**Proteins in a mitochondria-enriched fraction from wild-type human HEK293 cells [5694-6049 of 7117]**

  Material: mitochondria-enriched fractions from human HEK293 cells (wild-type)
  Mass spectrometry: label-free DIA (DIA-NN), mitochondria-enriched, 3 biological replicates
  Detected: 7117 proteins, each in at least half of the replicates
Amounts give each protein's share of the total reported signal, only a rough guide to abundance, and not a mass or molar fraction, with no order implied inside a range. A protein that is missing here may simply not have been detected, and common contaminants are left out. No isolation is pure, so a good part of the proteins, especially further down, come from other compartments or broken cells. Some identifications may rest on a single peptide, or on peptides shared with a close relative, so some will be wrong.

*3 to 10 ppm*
  AACS Acetoacetyl-CoA synthetase
  ABCD4 Lysosomal cobalamin transporter ABCD4
  ABCG2 Broad substrate specificity ATP-binding cassette transporter ABCG2
  ABL2 Tyrosine-protein kinase ABL2
  ACAP3 Arf-GAP with coiled-coil, ANK repeat and PH domain-containing protein 3
  ACO1 Cytoplasmic aconitate hydratase
  ACVR1B Activin receptor type-1B
  ADARB1 Double-stranded RNA-specific editase 1
  ADGRA3 Adhesion G protein-coupled receptor A3
  ADGRL1 Adhesion G protein-coupled receptor L1
  AGAP3 Arf-GAP with GTPase, ANK repeat and PH domain-containing protein 3
  AGO3 Protein argonaute-3
  AIRIM AFG2-interacting ribosome maturation factor
  ALAS1 5-aminolevulinate synthase, non-specific, mitochondrial
  ALKBH1 Nucleic acid dioxygenase ALKBH1
  ALMS1 Centrosome-associated protein ALMS1
  ALOX5 Polyunsaturated fatty acid 5-lipoxygenase
  AMOT Angiomotin
  ANKRD52 Serine/threonine-protein phosphatase 6 regulatory ankyrin repeat subunit C
  ANKZF1 tRNA endonuclease ANKZF1
  ANTXR2 Anthrax toxin receptor 2
  APBB1 Amyloid beta precursor protein binding family B member 1
  APBB2 Amyloid beta precursor protein binding family B member 2
  ARFGEF1 Brefeldin A-inhibited guanine nucleotide-exchange protein 1
  ARHGAP10 Rho GTPase-activating protein 10
  ARIH2 E3 ubiquitin-protein ligase ARIH2
  ARMC8 Armadillo repeat-containing protein 8
  ARNT Aryl hydrocarbon receptor nuclear translocator
  ARSA Arylsulfatase A
  ASAP1 Arf-GAP with SH3 domain, ANK repeat and PH domain-containing protein 1
  ASDURF ASNSD1 upstream open reading frame protein
  ASTN1 Astrotactin-1
  ATG16L1 Autophagy-related protein 16-1
  ATG5 Autophagy protein 5
  BCAS3 BCAS3 microtubule associated cell migration factor
  BCOR BCL-6 corepressor
  BET1 BET1 homolog
  BID BH3-interacting domain death agonist
  BLOC1S4 Biogenesis of lysosome-related organelles complex 1 subunit 4
  BLOC1S6 Biogenesis of lysosome-related organelles complex 1 subunit 6
  BLTP3A Bridge-like lipid transfer protein family member 3A
  C19orf25 UPF0449 protein C19orf25
  C2CD6 Cation channel sperm-associated targeting subunit tau
  CA3 Carbonic anhydrase 3
  CABLES2 CDK5 and ABL1 enzyme substrate 2
  CACNB1 Voltage-dependent L-type calcium channel subunit beta-1
  CBARP Voltage-dependent calcium channel beta subunit-associated regulatory protein
  CBL E3 ubiquitin-protein ligase CBL
  CBX4 E3 SUMO-protein ligase CBX4
  CCDC28B Coiled-coil domain-containing protein 28B
  CCDC85C Coiled-coil domain-containing protein 85C
  CCDC97 Coiled-coil domain-containing protein 97
  CCM2 Cerebral cavernous malformations 2 protein
  CCNB1 G2/mitotic-specific cyclin-B1
  CCP110 Centriolar coiled-coil protein of 110 kDa
  CDK7 Cyclin-dependent kinase 7
  CDKN1A Cyclin-dependent kinase inhibitor 1
  CDPF1 Cysteine-rich DPF motif domain-containing protein 1
  CENPQ Centromere protein Q
  CERT1 Ceramide transfer protein
  CETN3 Centrin-3
  CIAO1 Probable cytosolic iron-sulfur protein assembly protein CIAO1
  CIAO2A Cytosolic iron-sulfur assembly component 2A
  CKS1B Cyclin-dependent kinases regulatory subunit 1
  CLK2 Dual specificity protein kinase CLK2
  CMSS1 Protein CMSS1
  COBL Protein cordon-bleu
  COG2 Conserved oligomeric Golgi complex subunit 2
  COMMD5 COMM domain-containing protein 5
  COMMD7 COMM domain-containing protein 7
  CPNE7 Copine-7
  CRTC1 CREB-regulated transcription coactivator 1
  CSNK2B Casein kinase II subunit beta
  CTIF CBP80/20-dependent translation initiation factor
  CTNNA1 Catenin alpha-1
  CTSA Lysosomal protective protein
  CUTA Protein CutA
  CWC27 Spliceosome-associated protein CWC27 homolog
  CYB561 Transmembrane ascorbate-dependent reductase CYB561
  CYP27C1 Cytochrome P450 27C1
  CYP2J2 Cytochrome P450 2J2
  DCAF7 DDB1- and CUL4-associated factor 7
  DCLK1 Serine/threonine-protein kinase DCLK1
  DEAF1 Deformed epidermal autoregulatory factor 1 homolog
  DENND1A DENN domain-containing protein 1A
  DENND4B DENN domain-containing protein 4B
  DENND4C DENN domain-containing protein 4C
  DGKA Diacylglycerol kinase alpha
  DHX38 Pre-mRNA-splicing factor ATP-dependent RNA helicase PRP16
  DNAJC25 DnaJ homolog subfamily C member 25
  DOCK5 Dedicator of cytokinesis protein 5
  DOCK6 Dedicator of cytokinesis protein 6
  DPCD Protein DPCD
  DPH2 2-(3-amino-3-carboxypropyl)histidine synthase subunit 2
  DTX3L E3 ubiquitin-protein ligase DTX3L
  DYNLT1 Dynein light chain Tctex-type 1
  E2F4 Transcription factor E2F4
  ECHDC2 Enoyl-CoA hydratase domain-containing protein 2, mitochondrial
  EGLN1 Egl nine homolog 1
  EIF2B5 Translation initiation factor eIF2B subunit epsilon
  EIF4ENIF1 Eukaryotic translation initiation factor 4E transporter
  ELF2 ETS-related transcription factor Elf-2
  EMSY BRCA2-interacting transcriptional repressor EMSY
  EPHB1 Ephrin type-B receptor 1
  ERCC1 DNA excision repair protein ERCC-1
  ERI1 3'-5' exoribonuclease 1
  ESRP2 Epithelial splicing regulatory protein 2
  FAM120B Constitutive coactivator of peroxisome proliferator-activated receptor gamma
  FAM83E Protein FAM83E
  FAM98A Protein FAM98A
  FANCD2 Fanconi anemia group D2 protein
  FBXO3 F-box only protein 3
  FBXO4 F-box only protein 4
  FBXO7 F-box only protein 7
  FBXW8 F-box/WD repeat-containing protein 8
  FIRRM FIGNL1-interacting regulator of recombination and mitosis
  FOCAD Focadhesin
  FSTL1 Follistatin-related protein 1
  FTSJ1 tRNA (cytidine(32)/guanosine(34)-2'-O)-methyltransferase
  GABPA GA-binding protein alpha chain
  GCLC Glutamate--cysteine ligase catalytic subunit
  GEMIN8 Gem-associated protein 8
  GGACT Gamma-glutamylaminecyclotransferase
  GIT2 ARF GTPase-activating protein GIT2
  GJA1 Gap junction alpha-1 protein
  GK2 Glycerol kinase 2
  GLB1L Beta-galactosidase-1-like protein
  GLMN Glomulin
  GMDS GDP-mannose 4,6 dehydratase
  GNA14 Guanine nucleotide-binding protein subunit alpha-14
  GORASP1 Golgi reassembly-stacking protein 1
  GPATCH8 G patch domain-containing protein 8
  GPC6 Glypican-6
  GPR108 Protein GPR108
  GRB10 Growth factor receptor-bound protein 10
  GRIPAP1 GRIP1-associated protein 1
  GTF2H1 General transcription factor IIH subunit 1
  GTF2IRD1 General transcription factor II-I repeat domain-containing protein 1
  H1-5 Histone H1.5
  HEATR6 HEAT repeat-containing protein 6
  HEBP2 Heme-binding protein 2
  HECTD4 Probable E3 ubiquitin-protein ligase HECTD4
  HGFAC Hepatocyte growth factor activator serine protease
  HGH1 Protein HGH1 homolog
  HIRIP3 HIRA-interacting protein 3
  HMGXB4 HMG domain-containing protein 4
  HOMER2 Homer protein homolog 2
  HOXB4 Homeobox protein Hox-B4
  HPS5 BLOC-2 complex member HPS5
  HSD17B6 17-beta-hydroxysteroid dehydrogenase type 6
  ICE1 Little elongation complex subunit 1
  IFITM3 Interferon-induced transmembrane protein 3
  IFT172 Intraflagellar transport protein 172 homolog
  IL10RB Interleukin-10 receptor subunit beta
  IMPACT Protein IMPACT
  INO80C INO80 complex subunit C
  IRF2BP2 Interferon regulatory factor 2-binding protein 2
  IRF3 Interferon regulatory factor 3
  IRS2 Insulin receptor substrate 2
  ITPRIPL1 Inositol 1,4,5-trisphosphate receptor-interacting protein-like 1
  JAG1 Protein jagged-1
  KAT2A Histone acetyltransferase KAT2A
  KATNB1 Katanin p80 WD40 repeat-containing subunit B1
  KCNK1 Potassium channel subfamily K member 1
  KCTD3 BTB/POZ domain-containing protein KCTD3
  KIF1C Kinesin-like protein KIF1C
  KIF21B Kinesin-like protein KIF21B
  KLHL11 Kelch-like protein 11
  KMT2C Histone-lysine N-methyltransferase 2C
  KPNA3 Importin subunit alpha-4
  LIG4 DNA ligase 4
  LIPT1 Lipoyl amidotransferase LIPT1, mitochondrial
  LRP12 Low-density lipoprotein receptor-related protein 12
  LRRC41 Leucine-rich repeat-containing protein 41
  LRRC8B Volume-regulated anion channel subunit LRRC8B
  LRRFIP1 Leucine-rich repeat flightless-interacting protein 1
  MAD2L2 Mitotic spindle assembly checkpoint protein MAD2B
  MALSU1 Mitochondrial assembly of ribosomal large subunit protein 1
  MAP7D1 MAP7 domain-containing protein 1
  MAPT Microtubule-associated protein tau
  MARCHF8 E3 ubiquitin-protein ligase MARCHF8
  MATN2 Matrilin-2
  MBP Myelin basic protein
  MCTS2 Malignant T-cell-amplified sequence 2
  MCUR1 Mitochondrial calcium uniporter regulator 1
  MEF2D Myocyte-specific enhancer factor 2D
  MELK Maternal embryonic leucine zipper kinase
  METTL13 eEF1A lysine and N-terminal methyltransferase
  MIS18BP1 Mis18-binding protein 1
  MLH1 DNA mismatch repair protein Mlh1
  MLLT3 Protein AF-9
  MTCL1 Microtubule cross-linking factor 1
  MTMR1 Phosphatidylinositol-3-phosphate phosphatase MTMR1
  MTMR3 Phosphatidylinositol-3,5-bisphosphate 3-phosphatase MTMR3
  MTMR6 Phosphatidylinositol-3,5-bisphosphate 3-phosphatase MTMR6
  MUCL1 Mucin-like protein 1
  NEK2 Serine/threonine-protein kinase Nek2
  NFKB2 Nuclear factor NF-kappa-B p100 subunit
  NGEF Ephexin-1
  NGFR Tumor necrosis factor receptor superfamily member 16
  NID2 Nidogen-2
  NMNAT3 Nicotinamide/nicotinic acid mononucleotide adenylyltransferase 3
  NPR1 Atrial natriuretic peptide receptor 1
  NPRL3 GATOR1 complex protein NPRL3
  NR1H2 Oxysterols receptor LXR-beta
  NRBP1 Nuclear receptor-binding protein
  NSD1 Histone-lysine N-methyltransferase, H3 lysine-36 specific
  NSL1 Kinetochore-associated protein NSL1 homolog
  NUDCD3 NudC domain-containing protein 3
  NUDT11 Diphosphoinositol polyphosphate phosphohydrolase 3-beta
  OR7A2P Putative olfactory receptor 7A2
  ORC1 Origin recognition complex subunit 1
  OSTM1 Osteopetrosis-associated transmembrane protein 1
  OTUD3 OTU domain-containing protein 3
  PABPC4 Polyadenylate-binding protein 4
  PAPOLA Poly(A) polymerase alpha
  PARVA Alpha-parvin
  PBDC1 Protein PBDC1
  PCSK5 Proprotein convertase subtilisin/kexin type 5
  PDCL3 Phosducin-like protein 3
  PDE4DIP Myomegalin
  PDLIM5 PDZ and LIM domain protein 5
  PDPK1 3-phosphoinositide-dependent protein kinase 1
  PDRG1 p53 and DNA damage-regulated protein 1
  PGAP1 GPI inositol-deacylase
  PGM3 Phosphoacetylglucosamine mutase
  PHACTR4 Phosphatase and actin regulator 4
  PHF8 Histone lysine demethylase PHF8
  PIAS1 E3 SUMO-protein ligase PIAS1
  PLAGL2 Zinc finger protein PLAGL2
  PLAT Tissue-type plasminogen activator
  PMAIP1 Phorbol-12-myristate-13-acetate-induced protein 1
  PPIP5K2 Inositol hexakisphosphate and diphosphoinositol-pentakisphosphate kinase 2
  PPP1R7 Protein phosphatase 1 regulatory subunit 7
  PPP2R5D Serine/threonine-protein phosphatase 2A 56 kDa regulatory subunit delta isoform
  PPP3CB Serine/threonine-protein phosphatase 2B catalytic subunit beta isoform
  PPP6R3 Serine/threonine-protein phosphatase 6 regulatory subunit 3
  PRDM15 PR domain zinc finger protein 15
  PRKAB1 5'-AMP-activated protein kinase subunit beta-1
  PRR14 Proline-rich protein 14
  PRRC1 Protein PRRC1
  PRSS23 Serine protease 23
  PSMD10 26S proteasome non-ATPase regulatory subunit 10
  PTCH1 Protein patched homolog 1
  PTGIS Prostacyclin synthase
  PTPRM Receptor-type tyrosine-protein phosphatase mu
  QSER1 Glutamine and serine-rich protein 1
  RAB26 Ras-related protein Rab-26
  RAB3IP Rab-3A-interacting protein
  RABEP1 Rab GTPase-binding effector protein 1
  RABGAP1 Rab GTPase-activating protein 1
  RAF1 RAF proto-oncogene serine/threonine-protein kinase
  RALGAPA2 Ral GTPase-activating protein subunit alpha-2
  RANBP3 Ran-binding protein 3
  RAP1GDS1 Rap1 GTPase-GDP dissociation stimulator 1
  RAP2A Ras-related protein Rap-2a
  RDH10 Retinol dehydrogenase 10
  RFX3 Transcription factor RFX3
  RHOU Rho-related GTP-binding protein RhoU
  RIPOR1 Rho family-interacting cell polarization regulator 1
  RP9 Retinitis pigmentosa 9 protein
  RSBN1 Lysine-specific demethylase 9
  RUFY2 RUN and FYVE domain-containing protein 2
  S1PR2 Sphingosine 1-phosphate receptor 2
  SAPCD2 Suppressor APC domain-containing protein 2
  SARAF Store-operated calcium entry-associated regulatory factor
  SCAI Protein SCAI
  SGPP2 Sphingosine-1-phosphate phosphatase 2
  SH2D4A SH2 domain-containing protein 4A
  SHB SH2 domain-containing adapter protein B
  SLAIN1 SLAIN motif-containing protein 1
  SLC12A5 Solute carrier family 12 member 5
  SLC16A10 Monocarboxylate transporter 10
  SLC25A37 Mitoferrin-1
  SLC25A38 Mitochondrial glycine transporter
  SMG1 Serine/threonine-protein kinase SMG1
  SNX18 Sorting nexin-18
  SPAST Spastin
  SPATS2 Spermatogenesis-associated serine-rich protein 2
  SPIN4 Spindlin-4
  SRA1 Steroid receptor RNA activator 1
  SSH1 Protein phosphatase Slingshot homolog 1
  STARD10 START domain-containing protein 10
  STAT2 Signal transducer and activator of transcription 2
  SULT1A3 Sulfotransferase 1A3
  SYDE1 Rho GTPase-activating protein SYDE1
  SYT7 Synaptotagmin-7
  TAB1 TGF-beta-activated kinase 1 and MAP3K7-binding protein 1
  TAF1B TATA box-binding protein-associated factor RNA polymerase I subunit B
  TAF2 Transcription initiation factor TFIID subunit 2
  TAF7 Transcription initiation factor TFIID subunit 7
  TARS3 Threonine--tRNA ligase 2, cytoplasmic
  TAX1BP1 Tax1-binding protein 1
  TENT4A Terminal nucleotidyltransferase 4A
  TESC Calcineurin B homologous protein 3
  TFAP2A Transcription factor AP-2-alpha
  TFDP1 Transcription factor Dp-1
  TGM2 Protein-glutamine gamma-glutamyltransferase 2
  TIGD2 Tigger transposable element-derived protein 2
  TIMM10 Mitochondrial import inner membrane translocase subunit Tim10
  TIMM17A Mitochondrial import inner membrane translocase subunit Tim17-A
  TJAP1 Tight junction-associated protein 1
  TLCD4 TLC domain-containing protein 4
  TLK2 Serine/threonine-protein kinase tousled-like 2
  TMC7 Transmembrane channel-like protein 7
  TMEM106C Transmembrane protein 106C
  TMEM126B Complex I assembly factor TMEM126B, mitochondrial
  TMEM163 Transmembrane protein 163
  TMEM191C Transmembrane protein 191C
  TMEM248 Transmembrane protein 248
  TMEM50B Transmembrane protein 50B
  TNFAIP8L1 Tumor necrosis factor alpha-induced protein 8-like protein 1
  TPCN2 Two pore channel protein 2
  TPD52 Tumor protein D52
  TSC1 Hamartin
  TSPAN10 Tetraspanin-10
  TTC14 Tetratricopeptide repeat protein 14
  TTI2 TELO2-interacting protein 2
  TUBGCP6 Gamma-tubulin complex component 6
  TUT4 Terminal uridylyltransferase 4
  UBA3 NEDD8-activating enzyme E1 catalytic subunit
  UCK1 Uridine-cytidine kinase 1
  ULK3 Serine/threonine-protein kinase ULK3
  UNC119B Protein unc-119 homolog B
  USP12 Ubiquitin carboxyl-terminal hydrolase 12
  USP4 Ubiquitin carboxyl-terminal hydrolase 4
  UTP25 U3 small nucleolar RNA-associated protein 25 homolog
  VPS26C Vacuolar protein sorting-associated protein 26C
  VPS36 Vacuolar protein-sorting-associated protein 36
  VPS39 Vam6/Vps39-like protein
  VPS53 Vacuolar protein sorting-associated protein 53 homolog
  VRK2 Serine/threonine-protein kinase VRK2
  WDR19 WD repeat-containing protein 19
  WDR26 WD repeat-containing protein 26
  WDR54 WD repeat-containing protein 54
  WDR7 WD repeat-containing protein 7
  WWP2 NEDD4-like E3 ubiquitin-protein ligase WWP2
  XK Endoplasmic reticulum membrane adapter protein XK
  YEATS4 YEATS domain-containing protein 4
  YTHDC1 YTH domain-containing protein 1
  YTHDF2 YTH domain-containing family protein 2
  ZBTB34 Zinc finger and BTB domain-containing protein 34
  ZBTB39 Zinc finger and BTB domain-containing protein 39
  ZBTB4 Zinc finger and BTB domain-containing protein 4
  ZCCHC17 Zinc finger CCHC domain-containing protein 17
  ZGPAT Zinc finger CCCH-type with G patch domain-containing protein
  ZMYM2 Zinc finger MYM-type protein 2
  ZNF142 Zinc finger protein 142
  ZNF362 Zinc finger protein 362
  ZNF385A Zinc finger protein 385A
  ZNF618 Zinc finger protein 618
  ZNF644 Zinc finger protein 644
  ZNF646 Zinc finger protein 646
  ZNF800 Zinc finger protein 800
  ZSWIM9 Uncharacterized protein ZSWIM9
  ZWILCH Protein zwilch homolog